# CPR1 (NADPH--cytochrome P450 reductase 1), Oryza sativa

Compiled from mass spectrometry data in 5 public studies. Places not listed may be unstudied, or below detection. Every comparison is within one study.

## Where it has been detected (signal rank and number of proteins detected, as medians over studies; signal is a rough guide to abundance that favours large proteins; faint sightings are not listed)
shoot	#960 of 4300 (1 study)
shoot (Oryza sativa with Rhizoctonia solani)	#1000 of 4300 (1 study)
leaf	#1800 of 7500 (3 studies, 1300 to 3000)
seed	#1600 of 6000 (1 study)
seedling	#2100 of 4200 (1 study)